Title: Mus musculus Secretoglobin family 3A member 1 (Scgb3a1)

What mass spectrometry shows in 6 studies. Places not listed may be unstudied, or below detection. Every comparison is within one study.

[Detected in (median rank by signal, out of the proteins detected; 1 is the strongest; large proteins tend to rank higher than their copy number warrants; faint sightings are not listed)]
* bronchoalveolar lavage fluid | #690 of 1100 (1 study)
* alveolar type 2 cells | #2000 of 3700 (1 study)
* lung | #4600 of 7900 (3 studies, 4000 to 5400)

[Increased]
* lung of adult C57BL/6J mice; bleomycin (21 days) vs PBS, in wild type: 2.1x (n=3)

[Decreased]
* lung of adult C57BL/6J mice; Adh5 knockout vs wild type, both bleomycin-treated: 2.6x (n=3)